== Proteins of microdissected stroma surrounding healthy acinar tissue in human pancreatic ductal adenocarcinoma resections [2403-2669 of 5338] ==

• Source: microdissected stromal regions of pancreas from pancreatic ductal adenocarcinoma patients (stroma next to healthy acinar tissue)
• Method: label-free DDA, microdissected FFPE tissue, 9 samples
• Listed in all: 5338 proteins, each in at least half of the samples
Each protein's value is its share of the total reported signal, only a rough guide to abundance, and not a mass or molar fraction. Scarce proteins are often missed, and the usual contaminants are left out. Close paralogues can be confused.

2403. SPAG9 (C-Jun-amino-terminal kinase-interacting protein 4) | 21 ppm
2404. NFKB2 (Nuclear factor NF-kappa-B p100 subunit) | 21 ppm
2405. SPTB (Spectrin beta chain, erythrocytic) | 21 ppm
2406. NASP (Nuclear autoantigenic sperm protein) | 21 ppm
2407. SLC25A10 (Mitochondrial dicarboxylate carrier) | 21 ppm
2408. C11orf68 (UPF0696 protein C11orf68) | 21 ppm
2409. EIF6 (Eukaryotic translation initiation factor 6) | 21 ppm
2410. SF3B4 (Splicing factor 3B subunit 4) | 21 ppm
2411. LYPLA2 (Acyl-protein thioesterase 2) | 21 ppm
2412. OGFR (Opioid growth factor receptor) | 21 ppm
2413. PLEKHA6 (Pleckstrin homology domain-containing family A member 6) | 21 ppm
2414. NOP2 (28S rRNA (cytosine(4447)-C(5))-methyltransferase) | 21 ppm
2415. BROX (BRO1 domain-containing protein BROX) | 21 ppm
2416. LRRC40 (Leucine-rich repeat-containing protein 40) | 21 ppm
2417. NADSYN1 (Glutamine-dependent NAD(+) synthetase) | 21 ppm
2418. SMU1 (WD40 repeat-containing protein SMU1) | 21 ppm
2419. NDUFS7 (NADH dehydrogenase [ubiquinone] iron-sulfur protein 7, mitochondrial) | 20 ppm
2420. TLE3 (Transducin-like enhancer protein 3) | 20 ppm
2421. GABARAPL2 (Gamma-aminobutyric acid receptor-associated protein-like 2) | 20 ppm
2422. RAB8B (Ras-related protein Rab-8B) | 20 ppm
2423. PYM1 (Partner of Y14 and mago) | 20 ppm
2424. COX6B1 (Cytochrome c oxidase subunit 6B1) | 20 ppm
2425. PSPC1 (Paraspeckle component 1) | 20 ppm
2426. CHL1 (Neural cell adhesion molecule L1-like protein) | 20 ppm, seen in 8 of 9
2427. GCLC (Glutamate--cysteine ligase catalytic subunit) | 20 ppm
2428. DTX3L (E3 ubiquitin-protein ligase DTX3L) | 20 ppm
2429. WDFY1 (WD repeat and FYVE domain-containing protein 1) | 20 ppm
2430. SDSL (Serine dehydratase-like) | 20 ppm
2431. HAGH (Hydroxyacylglutathione hydrolase, mitochondrial) | 20 ppm
2432. FDPS (Farnesyl pyrophosphate synthase) | 20 ppm
2433. OAS3 (2'-5'-oligoadenylate synthase 3) | 20 ppm
2434. PBDC1 (Protein PBDC1) | 20 ppm
2435. MCM3 (DNA replication licensing factor MCM3) | 20 ppm
2436. RPS27L (Ribosomal protein eS27-like) | 20 ppm, seen in 8 of 9
2437. ANO6 (Anoctamin-6) | 20 ppm
2438. COL11A1 (Collagen alpha-1(XI) chain) | 20 ppm
2439. TM9SF1 (Transmembrane 9 superfamily member 1) | 20 ppm
2440. GATD1 (Glutamine amidotransferase-like class 1 domain-containing protein 1) | 20 ppm
2441. FKBP5 (Peptidyl-prolyl cis-trans isomerase FKBP5) | 20 ppm
2442. ANP32B (Acidic leucine-rich nuclear phosphoprotein 32 family member B) | 20 ppm
2443. ITPR2 (Inositol 1,4,5-trisphosphate-gated calcium channel ITPR2) | 20 ppm
2444. TPD52 (Tumor protein D52) | 20 ppm
2445. CUTA (Protein CutA) | 20 ppm
2446. NCSTN (Nicastrin) | 20 ppm
2447. AIF1 (Allograft inflammatory factor 1) | 20 ppm
2448. IL16 (Pro-interleukin-16) | 20 ppm
2449. VBP1 (Prefoldin subunit 3) | 20 ppm
2450. CDIPT (CDP-diacylglycerol--inositol 3-phosphatidyltransferase) | 20 ppm
2451. AP5M1 (AP-5 complex subunit mu-1) | 20 ppm
2452. SSR3 (Translocon-associated protein subunit gamma) | 20 ppm
2453. RAB27A (Ras-related protein Rab-27A) | 20 ppm
2454. PAWR (PRKC apoptosis WT1 regulator protein) | 20 ppm
2455. PSMB7 (Proteasome subunit beta type-7) | 20 ppm
2456. HMCN1 (Hemicentin-1) | 20 ppm
2457. RNF170 (E3 ubiquitin-protein ligase RNF170) | 20 ppm
2458. ARMT1 (Damage-control phosphatase ARMT1) | 20 ppm, seen in 8 of 9
2459. SLC9A1 (Sodium/hydrogen exchanger 1) | 20 ppm, seen in 8 of 9
2460. GMPS (GMP synthase [glutamine-hydrolyzing]) | 20 ppm
2461. ISG15 (Ubiquitin-like protein ISG15) | 20 ppm
2462. SHPK (Sedoheptulokinase) | 20 ppm
2463. LAMTOR1 (Ragulator complex protein LAMTOR1) | 20 ppm
2464. CDK6 (Cyclin-dependent kinase 6) | 20 ppm
2465. WASHC3 (WASH complex subunit 3) | 20 ppm
2466. EMC1 (ER membrane protein complex subunit 1) | 20 ppm
2467. PBXIP1 (Pre-B-cell leukemia transcription factor-interacting protein 1) | 20 ppm
2468. ACADSB (Short/branched chain specific acyl-CoA dehydrogenase, mitochondrial) | 20 ppm
2469. MSH2 (DNA mismatch repair protein Msh2) | 19 ppm
2470. VAPB (Vesicle-associated membrane protein-associated protein B/C) | 19 ppm
2471. P3H3 (Prolyl 3-hydroxylase 3) | 19 ppm
2472. ATP6V1G1 (V-type proton ATPase subunit G 1) | 19 ppm
2473. HCFC1 (Host cell factor 1) | 19 ppm
2474. IKBKB (Inhibitor of nuclear factor kappa-B kinase subunit beta) | 19 ppm, seen in 8 of 9
2475. FOLR2 (Folate receptor beta) | 19 ppm
2476. DAPK3 (Death-associated protein kinase 3) | 19 ppm
2477. PTGS1 (Prostaglandin G/H synthase 1) | 19 ppm
2478. DOCK9 (Dedicator of cytokinesis protein 9) | 19 ppm
2479. SPRYD7 (SPRY domain-containing protein 7) | 19 ppm, seen in 7 of 9
2480. EPS8 (Epidermal growth factor receptor kinase substrate 8) | 19 ppm
2481. HSPBP1 (Hsp70-binding protein 1) | 19 ppm
2482. CD9 (CD9 antigen) | 19 ppm
2483. DOK2 (Docking protein 2) | 19 ppm
2484. PRPF31 (U4/U6 small nuclear ribonucleoprotein Prp31) | 19 ppm
2485. MOB2 (MOB kinase activator 2) | 19 ppm
2486. MRM3 (rRNA methyltransferase 3, mitochondrial) | 19 ppm, seen in 7 of 9
2487. LYPLA1 (Acyl-protein thioesterase 1) | 19 ppm
2488. SYNPO (Synaptopodin) | 19 ppm
2489. PDHX (Pyruvate dehydrogenase protein X component, mitochondrial) | 19 ppm
2490. PRPF3 (U4/U6 small nuclear ribonucleoprotein Prp3) | 19 ppm
2491. TBC1D15 (TBC1 domain family member 15) | 19 ppm
2492. HDAC1 (Histone deacetylase 1) | 19 ppm
2493. ACBD5 (Acyl-CoA-binding domain-containing protein 5) | 19 ppm, seen in 8 of 9
2494. SH3GLB2 (Endophilin-B2) | 19 ppm
2495. VAMP3 (Vesicle-associated membrane protein 3) | 19 ppm, seen in 8 of 9
2496. SEC63 (Translocation protein SEC63 homolog) | 19 ppm
2497. APOL1 (Apolipoprotein L1) | 19 ppm
2498. SCAMP2 (Secretory carrier-associated membrane protein 2) | 19 ppm
2499. SGSM3 (Small G protein signaling modulator 3) | 19 ppm
2500. MYEF2 (Myelin expression factor 2) | 19 ppm
2501. EIF3J (Eukaryotic translation initiation factor 3 subunit J) | 19 ppm
2502. NHLRC3 (NHL repeat-containing protein 3) | 19 ppm, seen in 7 of 9
2503. KCTD14 (BTB/POZ domain-containing protein KCTD14) | 19 ppm
2504. ARRB1 (Beta-arrestin-1) | 19 ppm
2505. GTF3C4 (General transcription factor 3C polypeptide 4) | 19 ppm
2506. SCCPDH (Saccharopine dehydrogenase-like oxidoreductase) | 19 ppm
2507. CUL4B (Cullin-4B) | 19 ppm
2508. COQ8A (Atypical kinase COQ8A, mitochondrial) | 19 ppm
2509. NPC2 (NPC intracellular cholesterol transporter 2) | 19 ppm
2510. RAI14 (Ankycorbin) | 19 ppm
2511. S100P (Protein S100-P) | 19 ppm
2512. SIDT2 (SID1 transmembrane family member 2) | 19 ppm
2513. INTS3 (Integrator complex subunit 3) | 19 ppm
2514. COPZ1 (Coatomer subunit zeta-1) | 19 ppm
2515. GIPC1 (PDZ domain-containing protein GIPC1) | 19 ppm
2516. C4BPB (C4b-binding protein beta chain) | 19 ppm
2517. BCAS1 (Breast carcinoma-amplified sequence 1) | 19 ppm
2518. GIGYF2 (GRB10-interacting GYF protein 2) | 19 ppm
2519. NUP85 (Nuclear pore complex protein Nup85) | 19 ppm
2520. RAB43 (Ras-related protein Rab-43) | 19 ppm
2521. CYBA (Cytochrome b-245 light chain) | 19 ppm
2522. PYCR3 (Pyrroline-5-carboxylate reductase 3) | 19 ppm
2523. AVL9 (Late secretory pathway protein AVL9 homolog) | 19 ppm
2524. ARHGAP45 (Rho GTPase-activating protein 45) | 19 ppm
2525. SEC62 (Translocation protein SEC62) | 19 ppm
2526. REEP5 (Receptor expression-enhancing protein 5) | 19 ppm
2527. FMNL1 (Formin-like protein 1) | 19 ppm
2528. RPA2 (Replication protein A 32 kDa subunit) | 19 ppm
2529. TMX4 (Thioredoxin-related transmembrane protein 4) | 19 ppm
2530. IGHV4-4 (Immunoglobulin heavy variable 4-4) | 19 ppm
2531. ABCC1 (Multidrug resistance-associated protein 1) | 18 ppm
2532. CPOX (Oxygen-dependent coproporphyrinogen-III oxidase, mitochondrial) | 18 ppm
2533. LACTB (Serine beta-lactamase-like protein LACTB, mitochondrial) | 18 ppm
2534. GBP4 (Guanylate-binding protein 4) | 18 ppm
2535. NAXD (ATP-dependent (S)-NAD(P)H-hydrate dehydratase) | 18 ppm
2536. PSME3 (Proteasome activator complex subunit 3) | 18 ppm
2537. UBA5 (Ubiquitin-like modifier-activating enzyme 5) | 18 ppm
2538. PNPLA6 (Patatin-like phospholipase domain-containing protein 6) | 18 ppm, seen in 8 of 9
2539. RAB5A (Ras-related protein Rab-5A) | 18 ppm
2540. SEL1L (Protein sel-1 homolog 1) | 18 ppm
2541. NUP214 (Nuclear pore complex protein Nup214) | 18 ppm
2542. CELA2B (Chymotrypsin-like elastase family member 2B) | 18 ppm, seen in 8 of 9
2543. ARMC1 (Armadillo repeat-containing protein 1) | 18 ppm
2544. CAPS (Calcyphosin) | 18 ppm
2545. GOLGA5 (Golgin subfamily A member 5) | 18 ppm
2546. ARFGEF2 (Brefeldin A-inhibited guanine nucleotide-exchange protein 2) | 18 ppm
2547. U2AF1 (Splicing factor U2AF 35 kDa subunit) | 18 ppm
2548. DUOX2 (Dual oxidase 2) | 18 ppm
2549. RRP12 (RRP12-like protein) | 18 ppm
2550. NMT1 (Glycylpeptide N-tetradecanoyltransferase 1) | 18 ppm
2551. TRNT1 (CCA tRNA nucleotidyltransferase 1, mitochondrial) | 18 ppm
2552. REG1B (Lithostathine-1-beta) | 18 ppm
2553. GSTM2 (Glutathione S-transferase Mu 2) | 18 ppm
2554. ABI1 (Abl interactor 1) | 18 ppm
2555. NDUFS6 (NADH dehydrogenase [ubiquinone] iron-sulfur protein 6, mitochondrial) | 18 ppm
2556. COPS2 (COP9 signalosome complex subunit 2) | 18 ppm
2557. SMARCE1 (SWI/SNF-related matrix-associated actin-dependent regulator of chromatin subfamily E member 1) | 18 ppm, seen in 8 of 9
2558. DBR1 (Lariat debranching enzyme) | 18 ppm
2559. NCK1 (SH2/SH3 adapter protein NCK1) | 18 ppm
2560. GALNT12 (Polypeptide N-acetylgalactosaminyltransferase 12) | 18 ppm
2561. COPS7A (COP9 signalosome complex subunit 7a) | 18 ppm
2562. A2ML1 (Alpha-2-macroglobulin-like protein 1) | 18 ppm
2563. SERPINI2 (Serpin I2) | 18 ppm
2564. PLD1 (Phospholipase D1) | 18 ppm
2565. LGALS2 (Galectin-2) | 18 ppm, seen in 8 of 9
2566. ENPP1 (Ectonucleotide pyrophosphatase/phosphodiesterase family member 1) | 18 ppm
2567. MMP14 (Matrix metalloproteinase-14) | 18 ppm
2568. HBS1L (HBS1-like protein) | 18 ppm
2569. IRF2BP2 (Interferon regulatory factor 2-binding protein 2) | 18 ppm
2570. CTSH (Pro-cathepsin H) | 18 ppm
2571. RHOC (Rho-related GTP-binding protein RhoC) | 18 ppm
2572. DRG2 (Developmentally-regulated GTP-binding protein 2) | 18 ppm
2573. PACS1 (Phosphofurin acidic cluster sorting protein 1) | 18 ppm
2574. RBBP7 (Histone-binding protein RBBP7) | 18 ppm
2575. ATG3 (Ubiquitin-like-conjugating enzyme ATG3) | 18 ppm
2576. ENG (Endoglin) | 18 ppm, seen in 8 of 9
2577. GTPBP1 (GTP-binding protein 1) | 18 ppm
2578. YBX3 (Y-box-binding protein 3) | 18 ppm
2579. MRPL37 (Large ribosomal subunit protein mL37) | 18 ppm
2580. GLUL (Glutamine synthetase) | 18 ppm
2581. LOXL1 (Lysyl oxidase homolog 1) | 18 ppm
2582. CAP2 (Adenylyl cyclase-associated protein 2) | 18 ppm
2583. BCAT1 (Branched-chain-amino-acid aminotransferase, cytosolic) | 18 ppm
2584. HCCS (Holocytochrome c-type synthase) | 18 ppm
2585. SAA4 (Serum amyloid A-4 protein) | 18 ppm, seen in 8 of 9
2586. LOX (Protein-lysine 6-oxidase) | 18 ppm, seen in 8 of 9
2587. VAMP8 (Vesicle-associated membrane protein 8) | 18 ppm
2588. LSM6 (U6 snRNA-associated Sm-like protein LSm6) | 18 ppm
2589. TBC1D9B (TBC1 domain family member 9B) | 18 ppm
2590. RAB5B (Ras-related protein Rab-5B) | 18 ppm
2591. NSUN4 (5-cytosine rRNA methyltransferase NSUN4) | 18 ppm
2592. SRSF6 (Serine/arginine-rich splicing factor 6) | 18 ppm
2593. UTP25 (U3 small nucleolar RNA-associated protein 25 homolog) | 17 ppm, seen in 8 of 9
2594. TMEM63A (Mechanosensitive cation channel TMEM63A) | 17 ppm
2595. MBOAT2 (Membrane-bound glycerophospholipid O-acyltransferase 2) | 17 ppm
2596. ELAPOR1 (Endosome/lysosome-associated apoptosis and autophagy regulator 1) | 17 ppm
2597. DHRS4 (Dehydrogenase/reductase SDR family member 4) | 17 ppm
2598. CCS (Copper chaperone for superoxide dismutase) | 17 ppm, seen in 8 of 9
2599. PEX11B (Peroxisomal membrane protein 11B) | 17 ppm
2600. NEDD8 (Ubiquitin-like protein NEDD8) | 17 ppm
2601. LSS (Lanosterol synthase) | 17 ppm
2602. STAG2 (Cohesin subunit SA-2) | 17 ppm
2603. TPD52L1 (Tumor protein D53) | 17 ppm
2604. CHTOP (Chromatin target of PRMT1 protein) | 17 ppm
2605. GHDC (GH3 domain-containing protein) | 17 ppm
2606. SEPTIN5 (Septin-5) | 17 ppm
2607. DLG1 (Disks large homolog 1) | 17 ppm
2608. CHMP2B (Charged multivesicular body protein 2b) | 17 ppm
2609. PDP1 ([Pyruvate dehydrogenase [acetyl-transferring]]-phosphatase 1, mitochondrial) | 17 ppm
2610. TMEM33 (Transmembrane protein 33) | 17 ppm
2611. SH3BP1 (SH3 domain-binding protein 1) | 17 ppm
2612. IGBP1 (Immunoglobulin-binding protein 1) | 17 ppm
2613. UACA (Uveal autoantigen with coiled-coil domains and ankyrin repeats) | 17 ppm
2614. ACAD8 (Isobutyryl-CoA dehydrogenase, mitochondrial) | 17 ppm
2615. BRD4 (Bromodomain-containing protein 4) | 17 ppm
2616. ARSB (Arylsulfatase B) | 17 ppm
2617. CMIP (C-Maf-inducing protein) | 17 ppm, seen in 8 of 9
2618. MYH2 (Myosin-2) | 17 ppm
2619. MARCKSL1 (MARCKS-related protein) | 17 ppm
2620. MRPL39 (Large ribosomal subunit protein mL39) | 17 ppm
2621. AQP1 (Aquaporin-1) | 17 ppm
2622. ABCD3 (ATP-binding cassette sub-family D member 3) | 17 ppm
2623. CCDC93 (Coiled-coil domain-containing protein 93) | 17 ppm
2624. MAPK14 (Mitogen-activated protein kinase 14) | 17 ppm, seen in 8 of 9
2625. ARHGEF17 (Rho guanine nucleotide exchange factor 17) | 17 ppm, seen in 8 of 9
2626. TMED3 (Transmembrane emp24 domain-containing protein 3) | 17 ppm
2627. GPHN (Gephyrin) | 17 ppm
2628. HLA-C (HLA class I histocompatibility antigen, C alpha chain) | 17 ppm
2629. HEATR1 (HEAT repeat-containing protein 1) | 17 ppm
2630. KPNA6 (Importin subunit alpha-7) | 17 ppm
2631. MMP9 (Matrix metalloproteinase-9) | 17 ppm
2632. PSIP1 (PC4 and SFRS1-interacting protein) | 17 ppm
2633. RAB13 (Ras-related protein Rab-13) | 17 ppm
2634. RARRES2 (Retinoic acid receptor responder protein 2) | 17 ppm
2635. NADK2 (NAD kinase 2, mitochondrial) | 17 ppm
2636. TFRC (Transferrin receptor protein 1) | 17 ppm
2637. DAB2 (Disabled homolog 2) | 17 ppm
2638. KIF5A (Kinesin heavy chain isoform 5A) | 17 ppm
2639. ADSS2 (Adenylosuccinate synthetase isozyme 2) | 17 ppm
2640. PFDN2 (Prefoldin subunit 2) | 17 ppm
2641. MAP7 (Ensconsin) | 17 ppm
2642. MON2 (Protein MON2 homolog) | 17 ppm, seen in 7 of 9
2643. PTBP3 (Polypyrimidine tract-binding protein 3) | 17 ppm
2644. MTX1 (Metaxin-1) | 17 ppm
2645. PRRC1 (Protein PRRC1) | 17 ppm
2646. NAA15 (N-alpha-acetyltransferase 15, NatA auxiliary subunit) | 17 ppm
2647. CTPS1 (CTP synthase 1) | 17 ppm
2648. UBLCP1 (Ubiquitin-like domain-containing CTD phosphatase 1) | 17 ppm
2649. CARMIL1 (F-actin-uncapping protein LRRC16A) | 17 ppm
2650. ARHGAP17 (Rho GTPase-activating protein 17) | 17 ppm
2651. CTBP2 (C-terminal-binding protein 2) | 17 ppm, seen in 8 of 9
2652. VCPIP1 (Deubiquitinating protein VCPIP1) | 17 ppm
2653. ITIH5 (Inter-alpha-trypsin inhibitor heavy chain H5) | 17 ppm
2654. ATP1B3 (Sodium/potassium-transporting ATPase subunit beta-3) | 17 ppm, seen in 8 of 9
2655. ASCC3 (Activating signal cointegrator 1 complex subunit 3) | 17 ppm
2656. MUC1 (Mucin-1) | 17 ppm
2657. FEN1 (Flap endonuclease 1) | 17 ppm
2658. OS9 (Protein OS-9) | 17 ppm
2659. EIF3M (Eukaryotic translation initiation factor 3 subunit M) | 17 ppm
2660. PPP2R5D (Serine/threonine-protein phosphatase 2A 56 kDa regulatory subunit delta isoform) | 17 ppm
2661. IGF2BP3 (Insulin-like growth factor 2 mRNA-binding protein 3) | 17 ppm
2662. CLIC2 (Chloride intracellular channel protein 2) | 17 ppm
2663. GOLGA4 (Golgin subfamily A member 4) | 17 ppm
2664. SYPL1 (Synaptophysin-like protein 1) | 17 ppm
2665. LNPK (Endoplasmic reticulum junction formation protein lunapark) | 16 ppm
2666. CYP4F3 (Cytochrome P450 4F3) | 16 ppm, seen in 8 of 9
2667. SEPHS2 (Selenide, water dikinase 2) | 16 ppm
2668. GGT1 (Glutathione hydrolase 1 proenzyme) | 16 ppm
2669. PIP4K2C (Phosphatidylinositol 5-phosphate 4-kinase type-2 gamma) | 16 ppm